== PL10A – DEAD-box ATP-dependent RNA helicase 37 in Oryza sativa ==

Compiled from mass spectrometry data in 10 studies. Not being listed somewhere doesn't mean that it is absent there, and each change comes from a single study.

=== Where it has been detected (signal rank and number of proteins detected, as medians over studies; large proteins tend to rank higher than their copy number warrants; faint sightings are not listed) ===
seed; #740 of 6000 (1 study)
cultured cells; #590 of 1900 (1 study)
leaf; #1300 of 6800 (6 studies, 830 to 5500)
anther; #680 of 1700 (1 study)
leaf (Oryza sativa with Magnaporthe oryzae); #940 of 2300 (1 study)
shoot; #1900 of 4300 (1 study)
shoot (Oryza sativa with Rhizoctonia solani); #1900 of 4300 (1 study)
seedling; #2700 of 4200 (1 study)

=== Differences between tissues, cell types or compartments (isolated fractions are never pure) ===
seed vs leaf, in Oryza sativa: 4.1× higher (n=3)